# Protein changes in human MDA-MB-231 breast cancer cells after 24 h of USP9X inhibitor WEHI-092

MDA-MB-231 triple-negative breast cancer cells were treated for 24 hours with 10 µM WEHI-092, a selective small-molecule inhibitor of the deubiquitinase USP9X, and compared with DMSO-treated cells. USP9X inhibition lowers the levels of substrates it normally protects from degradation, and the study links it to arrest of cells in metaphase.

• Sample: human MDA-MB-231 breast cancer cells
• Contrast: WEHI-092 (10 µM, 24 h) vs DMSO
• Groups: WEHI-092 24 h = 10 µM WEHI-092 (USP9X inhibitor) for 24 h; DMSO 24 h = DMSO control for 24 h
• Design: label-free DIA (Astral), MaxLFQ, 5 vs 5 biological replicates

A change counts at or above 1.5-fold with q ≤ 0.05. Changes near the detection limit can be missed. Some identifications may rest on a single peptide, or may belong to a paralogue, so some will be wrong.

Of 9119 proteins compared, 42 were higher and 151 lower in “WEHI-092 24 h” than in “DMSO 24 h”.

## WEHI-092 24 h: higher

| gene name | protein name | fold change | replicates agreeing | q |
| --- | --- | --- | --- | --- |
| FAM117A | Protein FAM117A | 8× | 4/4 | 0.04 |
| AKR1B10 | Aldo-keto reductase family 1 member B10 | 3.7× | 5/5 | 0.05 |
| DDIT3 | DNA damage-inducible transcript 3 protein | 2.6× | 4/4 | 0.02 |
| MT1E | Metallothionein-1E | 2.3× | 5/5 | 0.003 |
| FYN | Tyrosine-protein kinase Fyn | 2.1× | 4/4 | 0.05 |
| CD274 | Programmed cell death 1 ligand 1 | 2× | 5/5 | 0.01 |
| STC1 | Stanniocalcin-1 | 2× | 5/5 | 0.02 |
| MT1X | Metallothionein-1X | 2× | 5/5 | 0.03 |
| TIMM17A | Mitochondrial import inner membrane translocase subunit Tim17-A | 1.9× | 5/5 | 0.008 |
| MECOM | Histone-lysine N-methyltransferase MECOM | 1.9× | 5/5 | 0.03 |
| CYP51A1 | Lanosterol 14-alpha demethylase | 1.9× | 5/5 | 0.002 |
| ADGRG6 | Adhesion G-protein coupled receptor G6 | 1.8× | 5/5 | 0.02 |
| MICB | MHC class I polypeptide-related sequence B | 1.7× | 5/5 | 0.005 |
| KLHDC10 | Kelch domain-containing protein 10 | 1.7× | 5/5 | 0.004 |
| CPA4 | Carboxypeptidase A4 | 1.7× | 5/5 | 0.005 |
| HBEGF | Proheparin-binding EGF-like growth factor | 1.7× | 5/5 | 0.02 |
| TPMT | Thiopurine S-methyltransferase | 1.7× | 5/5 | 0.03 |
| MICA | MHC class I polypeptide-related sequence A | 1.7× | 5/5 | 0.005 |
| ASPHD1 | Aspartate beta-hydroxylase domain-containing protein 1 | 1.7× | 5/5 | 0.02 |
| SERPINE1 | Plasminogen activator inhibitor 1 | 1.7× | 5/5 | 0.02 |
| C2CD2L | Phospholipid transfer protein C2CD2L | 1.6× | 5/5 | 0.03 |
| SLC19A2 | Thiamine transporter 1 | 1.6× | 5/5 | 0.01 |
| LAMB3 | Laminin subunit beta-3 | 1.6× | 5/5 | 0.0002 |
| ZNHIT6 | Box C/D snoRNA protein 1 | 1.6× | 5/5 | 0.0003 |
| AHR | Aryl hydrocarbon receptor | 1.6× | 5/5 | 0.006 |
| ETS1 | Protein C-ets-1 | 1.6× | 5/5 | 0.002 |
| ING1 | Inhibitor of growth protein 1 | 1.6× | 5/5 | 0.03 |
| NRG1 | Pro-neuregulin-1, membrane-bound isoform | 1.6× | 5/5 | 0.04 |
| ARID4A | AT-rich interactive domain-containing protein 4A | 1.6× | 5/5 | 0.02 |
| CCDC86 | Coiled-coil domain-containing protein 86 | 1.6× | 5/5 | 0.003 |
| ERN1 | Serine/threonine-protein kinase/endoribonuclease IRE1 | 1.6× | 5/5 | 0.02 |
| JUN | Transcription factor Jun | 1.6× | 5/5 | 0.005 |
| CCN2 | CCN family member 2 | 1.5× | 5/5 | 0.002 |
| MFSD12 | Major facilitator superfamily domain-containing protein 12 | 1.5× | 5/5 | 0.03 |
| TMEM92 | Transmembrane protein 92 | 1.5× | 5/5 | 0.03 |
| DDHD1 | Phospholipase DDHD1 | 1.5× | 5/5 | 0.04 |
| PTX3 | Pentraxin-related protein PTX3 | 1.5× | 5/5 | 0.005 |
| PIP5K1A | Phosphatidylinositol 4-phosphate 5-kinase type-1 alpha | 1.5× | 5/5 | 0.01 |
| TWNK | Twinkle mtDNA helicase | 1.5× | 5/5 | 0.04 |
| MERTK | Tyrosine-protein kinase Mer | 1.5× | 5/5 | 0.03 |
| PWWP2B | PWWP domain-containing protein 2B | 1.5× | 5/5 | 0.03 |
| ELL | RNA polymerase II elongation factor ELL | 1.5× | 5/5 | 0.01 |

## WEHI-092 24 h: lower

| gene | protein name | fold change | replicates agreeing | q |
| --- | --- | --- | --- | --- |
| SECISBP2 | Selenocysteine insertion sequence-binding protein 2 | 13× | 5/5 | 0.03 |
| MAP2K6 | Dual specificity mitogen-activated protein kinase kinase 6 | 12× | 5/5 | 0.02 |
| HMGXB3 | HMG domain-containing protein 3 | 12× | 5/5 | 0.02 |
| PLXNB3 | Plexin-B3 | 6.5× | 4/4 | 0.04 |
| FNBP1L | Formin-binding protein 1-like | 4.7× | 5/5 | 0.02 |
| MX1 | Interferon-induced GTP-binding protein Mx1 | 4.3× | 5/5 | 0.004 |
| CHMP4C | Charged multivesicular body protein 4c | 3.8× | 2/2 | 0.003 |
| AVEN | Cell death regulator Aven | 3.2× | 5/5 | 0.0001 |
| SECTM1 | Secreted and transmembrane protein 1 | 3.2× | 5/5 | 0.02 |
| FAM161A | Protein FAM161A | 3.2× | 4/4 | 0.03 |
| TTC31 | Tetratricopeptide repeat protein 31 | 3.1× | 5/5 | 0.005 |
| AGA | N(4)-(beta-N-acetylglucosaminyl)-L-asparaginase | 2.7× | 5/5 | 0.04 |
| CEP55 | Centrosomal protein of 55 kDa | 2.7× | 5/5 | 1e-06 |
| MLPH | Melanophilin | 2.6× | 5/5 | 2e-06 |
| CYP1B1 | Cytochrome P450 1B1 | 2.6× | 2/2 | 0.002 |
| GPRASP2 | G-protein coupled receptor-associated sorting protein 2 | 2.5× | 4/4 | 0.02 |
| ID1 | DNA-binding protein inhibitor ID-1 | 2.5× | 5/5 | 0.003 |
| PJA1 | E3 ubiquitin-protein ligase Praja-1 | 2.5× | 5/5 | 0.002 |
| LRP5 | Low-density lipoprotein receptor-related protein 5 | 2.5× | 5/5 | 0.05 |
| SNAPC3 | snRNA-activating protein complex subunit 3 | 2.5× | 5/5 | 0.04 |
| HECTD1 | E3 ubiquitin-protein ligase HECTD1 | 2.4× | 5/5 | 0.002 |
| LAPTM5 | Lysosomal-associated transmembrane protein 5 | 2.4× | 4/4 | 0.003 |
| TCHP | Trichoplein keratin filament-binding protein | 2.3× | 5/5 | 0.004 |
| AFAP1L1 | Actin filament-associated protein 1-like 1 | 2.3× | 5/5 | 0.007 |
| PKN3 | Serine/threonine-protein kinase N3 | 2.3× | 4/4 | 0.01 |
| RPAP2 | Putative RNA polymerase II subunit B1 CTD phosphatase RPAP2 | 2.3× | 5/5 | 0.0001 |
| SYDE1 | Rho GTPase-activating protein SYDE1 | 2.2× | 5/5 | 0.007 |
| APBB1 | Amyloid beta precursor protein binding family B member 1 | 2.2× | 5/5 | 0.006 |
| PUS10 | tRNA pseudouridine synthase Pus10 | 2.2× | 3/3 | 0.05 |
| GEN1 | Flap endonuclease GEN homolog 1 | 2.2× | 3/3 | 0.02 |
| CRACDL | CRACD-like protein | 2.2× | 4/4 | 0.05 |
| FZD7 | Frizzled-7 | 2.2× | 5/5 | 0.007 |
| TNFSF10 | Tumor necrosis factor ligand superfamily member 10 | 2.2× | 5/5 | 0.01 |
| OLFML2A | Olfactomedin-like protein 2A | 2.1× | 5/5 | 0.04 |
| CIBAR1 | CBY1-interacting BAR domain-containing protein 1 | 2.1× | 5/5 | 0.04 |
| CFAP97 | Cilia- and flagella-associated protein 97 | 2.1× | 5/5 | 0.004 |
| NEDD9 | Enhancer of filamentation 1 | 2.1× | 5/5 | 0.008 |
| SAPCD2 | Suppressor APC domain-containing protein 2 | 2.1× | 4/4 | 0.02 |
| RBBP8 | DNA endonuclease RBBP8 | 2.1× | 5/5 | 0.007 |
| PCLAF | PCNA-associated factor | 2.1× | 5/5 | 0.01 |
| ICOSLG | ICOS ligand | 2× | 5/5 | 0.01 |
| OTUB2 | Ubiquitin thioesterase OTUB2 | 2× | 5/5 | 0.002 |
| CSF1 | Macrophage colony-stimulating factor 1 | 2× | 5/5 | 0.003 |
| CNTRL | Centriolin | 2× | 5/5 | 0.01 |
| GRB7 | Growth factor receptor-bound protein 7 | 2× | 5/5 | 0.04 |
| FAIM | Fas apoptotic inhibitory molecule 1 | 2× | 5/5 | 0.03 |
| BCL3 | B-cell lymphoma 3 protein | 2× | 5/5 | 0.002 |
| PHLDB1 | Pleckstrin homology-like domain family B member 1 | 2× | 5/5 | 0.005 |
| AIF1L | Allograft inflammatory factor 1-like | 1.9× | 5/5 | 0.008 |
| LGALS12 | Galectin-12 | 1.9× | 5/5 | 0.02 |
| GABARAPL1 | Gamma-aminobutyric acid receptor-associated protein-like 1 | 1.9× | 5/5 | 0.03 |
| CCDC102A | Coiled-coil domain-containing protein 102A | 1.9× | 5/5 | 0.006 |
| MDFIC | MyoD family inhibitor domain-containing protein | 1.9× | 5/5 | 0.02 |
| PLK1 | Serine/threonine-protein kinase PLK1 | 1.9× | 5/5 | 0.03 |
| TAGLN | Transgelin | 1.9× | 5/5 | 0.0007 |
| ZNF706 | Zinc finger protein 706 | 1.9× | 5/5 | 0.02 |
| RNF135 | E3 ubiquitin-protein ligase RNF135 | 1.9× | 4/4 | 0.04 |
| PCSK9 | Proprotein convertase subtilisin/kexin type 9 | 1.9× | 5/5 | 0.008 |
| LIX1L | LIX1-like protein | 1.9× | 5/5 | 0.03 |
| JADE2 | E3 ubiquitin-protein ligase Jade-2 | 1.8× | 5/5 | 0.02 |
| PRIMPOL | DNA-directed primase/polymerase protein | 1.8× | 3/3 | 0.03 |
| MARCHF7 | E3 ubiquitin-protein ligase MARCHF7 | 1.8× | 5/5 | 0.002 |
| SKA1 | SKA complex subunit 1 | 1.8× | 5/5 | 0.003 |
| FBXO5 | F-box only protein 5 | 1.8× | 5/5 | 0.04 |
| RILPL2 | RILP-like protein 2 | 1.8× | 5/5 | 0.005 |
| PDCL | Phosducin-like protein | 1.8× | 5/5 | 0.0004 |
| CCDC85B | Coiled-coil domain-containing protein 85B | 1.8× | 5/5 | 0.008 |
| MKRN2 | E3 ubiquitin-protein ligase makorin-2 | 1.8× | 5/5 | 0.001 |
| CCDC61 | Centrosomal protein CCDC61 | 1.8× | 5/5 | 0.006 |
| PIR | Pirin | 1.8× | 5/5 | 0.02 |
| MAMDC2 | MAM domain-containing protein 2 | 1.8× | 5/5 | 0.02 |
| CUL7 | Cullin-7 | 1.8× | 4/5 | 0.04 |
| INPP5E | Phosphatidylinositol polyphosphate 5-phosphatase type IV | 1.8× | 5/5 | 0.02 |
| PSRC1 | Proline/serine-rich coiled-coil protein 1 | 1.8× | 5/5 | 0.007 |
| TCF25 | Ribosome quality control complex subunit TCF25 | 1.7× | 5/5 | 0.02 |
| CENPS | Centromere protein S | 1.7× | 5/5 | 0.01 |
| CCDC14 | Coiled-coil domain-containing protein 14 | 1.7× | 3/3 | 0.03 |
| CEP72 | Centrosomal protein of 72 kDa | 1.7× | 5/5 | 0.02 |
| NUF2 | Kinetochore protein Nuf2 | 1.7× | 5/5 | 4e-05 |
| ABLIM3 | Actin-binding LIM protein 3 | 1.7× | 5/5 | 0.003 |
| MAPK6 | Mitogen-activated protein kinase 6 | 1.7× | 5/5 | 0.01 |
| ACBD6 | Acyl-CoA-binding domain-containing protein 6 | 1.7× | 5/5 | 0.0002 |
| IRF9 | Interferon regulatory factor 9 | 1.7× | 5/5 | 0.02 |
| CEP112 | Centrosomal protein of 112 kDa | 1.7× | 5/5 | 0.04 |
| EPC1 | Enhancer of polycomb homolog 1 | 1.7× | 5/5 | 0.04 |
| SMAD3 | Mothers against decapentaplegic homolog 3 | 1.7× | 5/5 | 0.02 |
| CHMP3 | Charged multivesicular body protein 3 | 1.7× | 5/5 | 0.02 |
| KLHL42 | Kelch-like protein 42 | 1.7× | 5/5 | 0.04 |
| CARD10 | Caspase recruitment domain-containing protein 10 | 1.7× | 5/5 | 0.003 |
| RNF34 | E3 ubiquitin-protein ligase RNF34 | 1.7× | 5/5 | 0.05 |
| PNMA1 | Paraneoplastic antigen Ma1 | 1.7× | 5/5 | 0.009 |
| TGFB1I1 | Transforming growth factor beta-1-induced transcript 1 protein | 1.7× | 5/5 | 0.01 |
| OIP5 | Protein Mis18-beta | 1.7× | 5/5 | 0.005 |
| PKP3 | Plakophilin-3 | 1.7× | 5/5 | 0.03 |
| CPE | Carboxypeptidase E | 1.7× | 5/5 | 0.04 |
| TRIM44 | Tripartite motif-containing protein 44 | 1.7× | 5/5 | 0.01 |
| SPINT2 | Kunitz-type protease inhibitor 2 | 1.7× | 5/5 | 0.002 |
| SDCCAG8 | Serologically defined colon cancer antigen 8 | 1.7× | 5/5 | 0.04 |
| MAP3K6 | Mitogen-activated protein kinase kinase kinase 6 | 1.7× | 5/5 | 0.004 |
| NFX1 | Transcriptional repressor NF-X1 | 1.6× | 5/5 | 0.02 |
| RBM47 | RNA-binding protein 47 | 1.6× | 5/5 | 0.0002 |
| NDC80 | Kinetochore protein NDC80 homolog | 1.6× | 5/5 | 0.005 |
| OARD1 | ADP-ribose glycohydrolase OARD1 | 1.6× | 5/5 | 0.007 |
| RIT1 | GTP-binding protein Rit1 | 1.6× | 5/5 | 0.02 |
| APOL2 | Apolipoprotein L2 | 1.6× | 5/5 | 0.01 |
| COL9A2 | Collagen alpha-2(IX) chain | 1.6× | 5/5 | 0.02 |
| PHF19 | PHD finger protein 19 | 1.6× | 5/5 | 0.006 |
| APOBEC3B | DNA dC->dU-editing enzyme APOBEC-3B | 1.6× | 5/5 | 0.02 |
| TNIP2 | TNFAIP3-interacting protein 2 | 1.6× | 3/3 | 0.03 |
| TYMS | Thymidylate synthase | 1.6× | 5/5 | 0.008 |
| SPINT1 | Kunitz-type protease inhibitor 1 | 1.6× | 5/5 | 0.04 |
| PPDPF | Pancreatic progenitor cell differentiation and proliferation factor | 1.6× | 5/5 | 0.05 |
| ADAMTS15 | A disintegrin and metalloproteinase with thrombospondin motifs 15 | 1.6× | 5/5 | 0.01 |
| BRPF3 | Bromodomain and PHD finger-containing protein 3 | 1.6× | 5/5 | 0.02 |
| DDR1 | Epithelial discoidin domain-containing receptor 1 | 1.6× | 5/5 | 0.04 |
| DTX3L | E3 ubiquitin-protein ligase DTX3L | 1.6× | 5/5 | 0.04 |
| ARMC5 | Armadillo repeat-containing protein 5 | 1.6× | 5/5 | 0.04 |
| CDKN2D | Cyclin-dependent kinase 4 inhibitor D | 1.6× | 5/5 | 0.02 |
| MAGED1 | Melanoma-associated antigen D1 | 1.6× | 5/5 | 0.05 |
| MINDY1 | Ubiquitin carboxyl-terminal hydrolase MINDY-1 | 1.6× | 5/5 | 0.002 |
| PTS | 6-pyruvoyl tetrahydrobiopterin synthase | 1.6× | 5/5 | 0.007 |
| ENTR1 | Endosome-associated-trafficking regulator 1 | 1.6× | 5/5 | 0.01 |
| KIZ | Centrosomal protein kizuna | 1.6× | 5/5 | 0.04 |
| JCAD | Junctional cadherin 5-associated protein | 1.6× | 5/5 | 0.05 |
| TNK1 | Non-receptor tyrosine-protein kinase TNK1 | 1.6× | 5/5 | 0.03 |
| SPAG7 | Sperm-associated antigen 7 | 1.6× | 5/5 | 0.01 |
| STK33 | Serine/threonine-protein kinase 33 | 1.6× | 5/5 | 0.05 |
| SGF29 | SAGA-associated factor 29 | 1.6× | 5/5 | 0.02 |
| CEP135 | Centrosomal protein of 135 kDa | 1.6× | 5/5 | 0.0004 |
| CTNNBIP1 | Beta-catenin-interacting protein 1 | 1.5× | 5/5 | 0.04 |
| PDCL3 | Phosducin-like protein 3 | 1.5× | 5/5 | 0.005 |
| RGS3 | Regulator of G-protein signaling 3 | 1.5× | 5/5 | 0.03 |
| AKT1S1 | Proline-rich AKT1 substrate 1 | 1.5× | 5/5 | 0.004 |
| CYP27A1 | Sterol 26-hydroxylase, mitochondrial | 1.5× | 5/5 | 0.02 |
| SHROOM1 | Protein Shroom1 | 1.5× | 5/5 | 0.01 |
| TULP3 | Tubby-related protein 3 | 1.5× | 5/5 | 0.02 |
| PARP9 | Protein mono-ADP-ribosyltransferase PARP9 | 1.5× | 5/5 | 0.009 |
| FAM83H | Protein FAM83H | 1.5× | 5/5 | 0.006 |
| KAT5 | Histone acetyltransferase KAT5 | 1.5× | 5/5 | 0.02 |
| CDC42EP3 | Cdc42 effector protein 3 | 1.5× | 5/5 | 0.0008 |
| TSR3 | 18S rRNA aminocarboxypropyltransferase | 1.5× | 5/5 | 0.01 |
| PJA2 | E3 ubiquitin-protein ligase Praja-2 | 1.5× | 5/5 | 0.002 |
| GNB5 | Guanine nucleotide-binding protein subunit beta-5 | 1.5× | 5/5 | 0.02 |
| IFIH1 | Interferon-induced helicase C domain-containing protein 1 | 1.5× | 5/5 | 0.006 |
| MPG | DNA-3-methyladenine glycosylase | 1.5× | 5/5 | 0.01 |
| GPBP1 | Vasculin | 1.5× | 5/5 | 0.02 |
| ARHGAP24 | Rho GTPase-activating protein 24 | 1.5× | 5/5 | 0.05 |
| CCDC92 | Coiled-coil domain-containing protein 92 | 1.5× | 5/5 | 0.02 |
| RBM4B | RNA-binding protein 4B | 1.5× | 5/5 | 0.01 |
| MAP9 | Microtubule-associated protein 9 | 1.5× | 5/5 | 0.006 |
| YEATS4 | YEATS domain-containing protein 4 | 1.5× | 5/5 | 0.005 |

Decreased proteins include CEP55, CHMP4C, HECTD1, PJA1 and the kinetochore protein SKA1, fitting the mitotic and ubiquitin-ligase themes the study describes. The increased proteins include the stress-induced transcription factor DDIT3 (CHOP), metallothioneins, PD-L1 (CD274) and the stress ligands MICA and MICB, suggesting a cellular stress response.